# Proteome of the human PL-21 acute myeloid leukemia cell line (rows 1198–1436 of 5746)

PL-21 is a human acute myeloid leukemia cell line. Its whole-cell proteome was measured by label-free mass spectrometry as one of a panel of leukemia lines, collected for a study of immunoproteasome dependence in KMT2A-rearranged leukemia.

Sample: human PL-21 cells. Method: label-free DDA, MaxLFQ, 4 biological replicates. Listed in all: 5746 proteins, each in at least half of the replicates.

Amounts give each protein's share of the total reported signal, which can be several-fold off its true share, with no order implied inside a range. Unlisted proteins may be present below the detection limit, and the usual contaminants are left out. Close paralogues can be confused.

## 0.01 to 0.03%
- 3-ketoacyl-CoA thiolase, mitochondrial (ACAA2) [P42765]
- Cytosolic acyl coenzyme A thioester hydrolase (ACOT7) [O00154]
- Low molecular weight phosphotyrosine protein phosphatase (ACP1) [P24666]
- Activity-dependent neuroprotector homeobox protein (ADNP) [Q9H2P0]
- Proteasomal ubiquitin receptor ADRM1 (ADRM1) [Q16186]
- Mitochondrial inner membrane m-AAA protease component AFG3L2 (AFG3L2) [Q9Y4W6]
- A-kinase anchor protein 17A (AKAP17A) [Q02040]
- Aldo-keto reductase family 1 member A1 (AKR1A1) [P14550]
- Delta-1-pyrroline-5-carboxylate dehydrogenase, mitochondrial (ALDH4A1) [P30038]
- Annexin A4 (ANXA4) [P09525]
- AP-1 complex subunit gamma-1 (AP1G1) [O43747]
- ADP-ribosylation factor GTPase-activating protein 2 (ARFGAP2) [Q8N6H7]
- Rho GTPase-activating protein 4 (ARHGAP4) [P98171]
- AT-rich interactive domain-containing protein 1A (ARID1A) [O14497]
- Activating signal cointegrator 1 complex subunit 3 (ASCC3) [Q8N3C0]
- Ubiquitin-like modifier-activating enzyme ATG7 (ATG7) [O95352]
- Endoplasmic reticulum transmembrane helix translocase (ATP13A1) [Q9HD20]
- Sarcoplasmic/endoplasmic reticulum calcium ATPase 3 (ATP2A3) [Q93084]
- ATPase inhibitor, mitochondrial (ATP5IF1) [Q9UII2]
- V-type proton ATPase subunit G 1 (ATP6V1G1) [O75348]
- Bleomycin hydrolase (BLMH) [Q13867]
- Ribosome biogenesis protein BOP1 (BOP1) [Q14137]
- Bromodomain-containing protein 4 (BRD4) [O60885]
- Calcium-binding protein 39 (CAB39) [Q9Y376]
- Calpain small subunit 1 (CAPNS1) [P04632]
- Caspase-2 (CASP2) [P42575]
- CD63 antigen (CD63) [P08962]
- Cyclin-dependent kinase 11B (CDK11B/CDK11A) [P21127]
- CCAAT/enhancer-binding protein zeta (CEBPZ) [Q03701]
- Mitochondrial disaggregase (CLPB) [Q9H078]
- Cytochrome c oxidase copper chaperone (COX17) [Q14061]
- Cytochrome c oxidase subunit 6B1 (COX6B1) [P14854]
- Cytochrome c oxidase subunit 7C, mitochondrial (COX7C) [P15954]
- Carboxypeptidase D (CPD) [O75976]
- Cleavage and polyadenylation specificity factor subunit 2 (CPSF2) [Q9P2I0]
- Cleavage and polyadenylation specificity factor subunit 7 (CPSF7) [Q8N684]
- Carnitine O-palmitoyltransferase 1, liver isoform (CPT1A) [P50416]
- Crk-like protein (CRKL) [P46109]
- Quinone oxidoreductase (CRYZ) [Q08257]
- Lysosomal protective protein (CTSA) [P10619]
- Cathepsin S (CTSS) [P25774]
- Cathepsin Z (CTSZ) [Q9UBR2]
- Cytochrome c (CYCS) [P99999]
- Aspartate--tRNA ligase, mitochondrial (DARS2) [Q6PI48]
- Deoxycytidine kinase (DCK) [P27707]
- m7GpppX diphosphatase (DCPS) [Q96C86]
- ATP-dependent RNA helicase DDX24 (DDX24) [Q9GZR7]
- ATP-dependent RNA helicase DDX42 (DDX42) [Q86XP3]
- Probable ATP-dependent RNA helicase DDX47 (DDX47) [Q9H0S4]
- Dihydrolipoyllysine-residue succinyltransferase component of 2-oxoglutarate dehydrogenase complex, mitochondrial (DLST) [P36957]
- DnaJ homolog subfamily C member 13 (DNAJC13) [O75165]
- DnaJ homolog subfamily C member 9 (DNAJC9) [Q8WXX5]
- Developmentally-regulated GTP-binding protein 1 (DRG1) [Q9Y295]
- Cytoplasmic dynein 1 intermediate chain 2 (DYNC1I2) [Q13409]
- Cytoplasmic dynein 1 light intermediate chain 1 (DYNC1LI1) [Q9Y6G9]
- Probable rRNA-processing protein EBP2 (EBNA1BP2) [Q99848]
- 3-beta-hydroxysteroid-Delta(8),Delta(7)-isomerase (EBP) [Q15125]
- Proteasome adapter and scaffold protein ECM29 (ECPAS) [Q5VYK3]
- Endothelial differentiation-related factor 1 (EDF1) [O60869]
- EH domain-containing protein 1 (EHD1) [Q9H4M9]
- Eukaryotic translation initiation factor 1A, Y-chromosomal (EIF1AY) [O14602]
- Eukaryotic initiation factor 4A-II (EIF4A2) [Q14240]
- Elongin-A (ELOA) [Q14241]
- ER membrane protein complex subunit 1 (EMC1) [Q8N766]
- Emerin (EMD) [P50402]
- Exocyst complex component 4 (EXOC4) [Q96A65]
- Acyl-CoA 6-desaturase (FADS2) [O95864]
- Constitutive coactivator of PPAR-gamma-like protein 1 (FAM120A) [Q9NZB2]
- Peptidyl-prolyl cis-trans isomerase FKBP3 (FKBP3) [Q00688]
- Peptidyl-prolyl cis-trans isomerase FKBP5 (FKBP5) [Q13451]
- Cyclin-G-associated kinase (GAK) [O14976]
- Galactokinase (GALK1) [P51570]
- Glutamine amidotransferase-like class 1 domain-containing protein 3, mitochondrial (GATD3) [P0DPI2]
- Gem-associated protein 5 (GEMIN5) [Q8TEQ6]
- Glutamine--fructose-6-phosphate aminotransferase [isomerizing] 1 (GFPT1) [Q06210]
- Gamma-glutamylcyclotransferase (GGCT) [O75223]
- DNA replication complex GINS protein PSF3 (GINS3) [Q9BRX5]
- Beta-galactosidase (GLB1) [P16278]
- Glutaminase kidney isoform, mitochondrial (GLS) [O94925]
- Guanine nucleotide-binding protein subunit beta-4 (GNB4) [Q9HAV0]
- Golgi reassembly-stacking protein 2 (GORASP2) [Q9H8Y8]
- Glutathione peroxidase 1 (GPX1) [P07203]
- G-rich sequence factor 1 (GRSF1) [Q12849]
- General transcription factor IIF subunit 2 (GTF2F2) [P13984]
- Histone H1.3 (H1-3) [P16402]
- Histone acetyltransferase type B catalytic subunit (HAT1) [O14929]
- HBS1-like protein (HBS1L) [Q9Y450]
- Protein HGH1 homolog (HGH1) [Q9BTY7]
- HLA class I histocompatibility antigen, B alpha chain (HLA-B) [P01889]
- High mobility group nucleosome-binding domain-containing protein 5 (HMGN5) [P82970]
- Huntingtin-interacting protein K (HYPK) [Q9NX55]
- Isocitrate dehydrogenase [NAD] subunit beta, mitochondrial (IDH3B) [O43837]
- Importin-9 (IPO9) [Q96P70]
- Integrin beta-1 (ITGB1) [P05556]
- Lysine-specific histone demethylase 1A (KDM1A) [O60341]
- Kinesin-like protein KIF2C (KIF2C) [Q99661]
- Importin subunit alpha-3 (KPNA4) [O00629]
- DNA ligase 3 (LIG3) [P49916]
- Leucine-rich repeat-containing protein 40 (LRRC40) [Q9H9A6]
- U6 snRNA-associated Sm-like protein LSm6 (LSM6) [P62312]
- U6 snRNA-associated Sm-like protein LSm8 (LSM8) [O95777]
- Luc7-like protein 3 (LUC7L3) [O95232]
- Cation-dependent mannose-6-phosphate receptor (M6PR) [P20645]
- Mitotic spindle assembly checkpoint protein MAD1 (MAD1L1) [Q9Y6D9]
- Protein mago nashi homolog 2 (MAGOHB/MAGOH) [Q96A72]
- Alpha-mannosidase 2C1 (MAN2C1) [Q9NTJ4]
- Mini-chromosome maintenance complex-binding protein (MCMBP) [Q9BTE3]
- Myocyte-specific enhancer factor 2D (MEF2D) [Q14814]
- [F-actin]-monooxygenase MICAL1 (MICAL1) [Q8TDZ2]
- Malectin (MLEC) [Q14165]
- Mitochondrial carrier homolog 2 (MTCH2) [Q9Y6C9]
- Metaxin-1 (MTX1) [Q13505]
- Unconventional myosin-XVIIIa (MYO18A) [Q92614]
- N-alpha-acetyltransferase 50 (NAA50) [Q9GZZ1]
- NEDD8-activating enzyme E1 regulatory subunit (NAE1) [Q13564]
- Condensin complex subunit 3 (NCAPG) [Q9BPX3]
- Condensin complex subunit 2 (NCAPH) [Q15003]
- BOS complex subunit NCLN (NCLN) [Q969V3]
- Nuclear distribution protein nudE homolog 1 (NDE1) [Q9NXR1]
- Cytochrome c oxidase subunit NDUFA4 (NDUFA4) [O00483]
- NADH dehydrogenase [ubiquinone] 1 beta subcomplex subunit 10 (NDUFB10) [O96000]
- NF-kappa-B-repressing factor (NKRF) [O15226]
- Nuclear protein localization protein 4 homolog (NPLOC4) [Q8TAT6]
- Nucleoplasmin-3 (NPM3) [O75607]
- NudC domain-containing protein 1 (NUDCD1) [Q96RS6]
- ADP-sugar pyrophosphatase (NUDT5) [Q9UKK9]
- Nuclear pore complex protein Nup107 (NUP107) [P57740]
- Nucleoporin p54 (NUP54) [Q7Z3B4]
- Nuclear pore glycoprotein p62 (NUP62) [P37198]
- OCIA domain-containing protein 1 (OCIAD1) [Q9NX40]
- Opioid growth factor receptor (OGFR) [Q9NZT2]
- Serine/threonine-protein kinase OSR1 (OXSR1) [O95747]
- 2',5'-phosphodiesterase 12 (PDE12) [Q6L8Q7]
- Pescadillo homolog (PES1) [O00541]
- Phosphoglucomutase-1 (PGM1) [P36871]
- Phosphatidylinositol transfer protein beta isoform (PITPNB) [P48739]
- Phospholipase A-2-activating protein (PLAA) [Q9Y263]
- Pleiotropic regulator 1 (PLRG1) [O43660]
- Plastin-1 (PLS1) [Q14651]
- Mitochondrial-processing peptidase subunit beta (PMPCB) [O75439]
- Phosphomevalonate kinase (PMVK) [Q15126]
- Ribonucleases P/MRP protein subunit POP1 (POP1) [Q99575]
- Peptidyl-prolyl cis-trans isomerase F, mitochondrial (PPIF) [P30405]
- Protein phosphatase 1 regulatory subunit 12A (PPP1R12A) [O14974]
- Serine/threonine-protein phosphatase 2A 55 kDa regulatory subunit B alpha isoform (PPP2R2A) [P63151]
- Serine/threonine-protein phosphatase 6 regulatory subunit 1 (PPP6R1) [Q9UPN7]
- Protein arginine N-methyltransferase 5 (PRMT5) [O14744]
- U4/U6 small nuclear ribonucleoprotein Prp3 (PRPF3) [O43395]
- U4/U6 small nuclear ribonucleoprotein Prp31 (PRPF31) [Q8WWY3]
- Ribose-phosphate pyrophosphokinase 2 (PRPS2) [P11908]
- Proteasome subunit beta type-10 (PSMB10) [P40306]
- Proteasome subunit beta type-3 (PSMB3) [P49720]
- Proteasome subunit beta type-4 (PSMB4) [P28070]
- Proteasome subunit beta type-6 (PSMB6) [P28072]
- 26S proteasome non-ATPase regulatory subunit 10 (PSMD10) [O75832]
- Protein-tyrosine kinase 2-beta (PTK2B) [Q14289]
- Tyrosine-protein phosphatase non-receptor type 1 (PTPN1) [P18031]
- Tyrosine-protein phosphatase non-receptor type 11 (PTPN11) [Q06124]
- Glycogen phosphorylase, brain form (PYGB) [P11216]
- Ras-related protein Rab-14 (RAB14) [P61106]
- Ras-related protein Rab-5B (RAB5B) [P61020]
- Ras-related C3 botulinum toxin substrate 1 (RAC1) [P63000]
- Double-strand-break repair protein rad21 homolog (RAD21) [O60216]
- mRNA export factor RAE1 (RAE1) [P78406]
- RNA-binding protein 10 (RBM10) [P98175]
- RNA-binding protein 12 (RBM12) [Q9NTZ6]
- RNA-binding protein 26 (RBM26) [Q5T8P6]
- RNA-binding protein 28 (RBM28) [Q9NW13]
- RNA-binding protein 4 (RBM4) [Q9BWF3]
- Replication factor C subunit 1 (RFC1) [P35251]
- Replication factor C subunit 2 (RFC2) [P35250]
- Replication factor C subunit 3 (RFC3) [P40938]
- Replication factor C subunit 4 (RFC4) [P35249]
- Replication factor C subunit 5 (RFC5) [P40937]
- Telomere-associated protein RIF1 (RIF1) [Q5UIP0]
- Ribonuclease H2 subunit A (RNASEH2A) [O75792]
- RNA-binding protein RO60 (RO60) [P10155]
- Rho-associated protein kinase 1 (ROCK1) [Q13464]
- Replication protein A 14 kDa subunit (RPA3) [P35244]
- Large ribosomal subunit protein eL38 (RPL38) [P63173]
- Ras suppressor protein 1 (RSU1) [Q15404]
- Reticulon-3 (RTN3) [O95197]
- Phosphatidylinositol-3-phosphatase SAC1 (SACM1L) [Q9NTJ5]
- Sorting and assembly machinery component 50 homolog (SAMM50) [Q9Y512]
- Serine--tRNA ligase, mitochondrial (SARS2) [Q9NP81]
- Retinoid-inducible serine carboxypeptidase (SCPEP1) [Q9HB40]
- SEC23-interacting protein (SEC23IP) [Q9Y6Y8]
- Protein transport protein Sec24C (SEC24C) [P53992]
- Serpin B10 (SERPINB10) [P48595]
- Splicing factor 3B subunit 5 (SF3B5) [Q9BWJ5]
- Splicing factor 3B subunit 6 (SF3B6) [Q9Y3B4]
- Tyrosine-protein phosphatase non-receptor type substrate 1 (SIRPA) [P78324]
- Superkiller complex protein 8 (SKIC8) [Q9GZS3]
- Monocarboxylate transporter 4 (SLC16A3) [O15427]
- Neutral amino acid transporter A (SLC1A4) [P43007]
- Mitochondrial adenyl nucleotide antiporter SLC25A24 (SLC25A24) [Q6NUK1]
- WD40 repeat-containing protein SMU1 (SMU1) [Q2TAY7]
- Small nuclear ribonucleoprotein-associated proteins B and B' (SNRPB/SNRPN) [P14678]
- U1 small nuclear ribonucleoprotein C (SNRPC) [P09234]
- Small nuclear ribonucleoprotein E (SNRPE) [P62304]
- SNW domain-containing protein 1 (SNW1) [Q13573]
- Sorting nexin-27 (SNX27) [Q96L92]
- Signal recognition particle subunit SRP54 (SRP54) [P61011]
- Signal recognition particle receptor subunit alpha (SRPRA) [P08240]
- Serine/arginine-rich splicing factor 11 (SRSF11) [Q05519]
- Cohesin subunit SA-2 (STAG2) [Q8N3U4]
- Signal transducer and activator of transcription 3 (STAT3) [P40763]
- Stromal interaction molecule 1 (STIM1) [Q13586]
- Serine/threonine-protein kinase 4 (STK4) [Q13043]
- Succinate--CoA ligase [ADP/GDP-forming] subunit alpha, mitochondrial (SUCLG1) [P53597]
- Symplekin (SYMPK) [Q92797]
- Tubulin-folding cofactor B (TBCB) [Q99426]
- Transducin beta-like protein 3 (TBL3) [Q12788]
- Mitochondrial import inner membrane translocase subunit TIM50 (TIMM50) [Q3ZCQ8]
- Calcium load-activated calcium channel (TMCO1) [Q9UM00]
- Transmembrane emp24 domain-containing protein 2 (TMED2) [Q15363]
- Transmembrane protein 33 (TMEM33) [P57088]
- Mitochondrial import receptor subunit TOM20 homolog (TOMM20) [Q15388]
- Targeting protein for Xklp2 (TPX2) [Q9ULW0]
- E3 ubiquitin-protein ligase TRIM4 (TRIM4) [Q9C037]
- Translin-associated protein X (TSNAX) [Q99598]
- Tubulin alpha-4A chain (TUBA4A) [P68366]
- Thioredoxin domain-containing protein 12 (TXNDC12) [O95881]
- UDP-N-acetylhexosamine pyrophosphorylase (UAP1) [Q16222]
- UBX domain-containing protein 1 (UBXN1) [Q04323]
- Ubiquitin carboxyl-terminal hydrolase (UCHL5) [Q5LJA5]
- E3 UFM1-protein ligase 1 (UFL1) [O94874]
- Ubiquitin-fold modifier 1 (UFM1) [P61960]
- Uroporphyrinogen decarboxylase (UROD) [P06132]
- Ubiquitin carboxyl-terminal hydrolase 15 (USP15) [Q9Y4E8]
- Ubiquitin carboxyl-terminal hydrolase 24 (USP24) [Q9UPU5]
- Utrophin (UTRN) [P46939]
- Proto-oncogene vav (VAV1) [P15498]
- Exportin-T (XPOT) [O43592]
- YLP motif-containing protein 1 (YLPM1) [P49750]
- YTH domain-containing family protein 2 (YTHDF2) [Q9Y5A9]
- YTH domain-containing family protein 3 (YTHDF3) [Q7Z739]
- Transcriptional repressor protein YY1 (YY1) [P25490]
- Zinc finger CCCH domain-containing protein 15 (ZC3H15) [Q8WU90]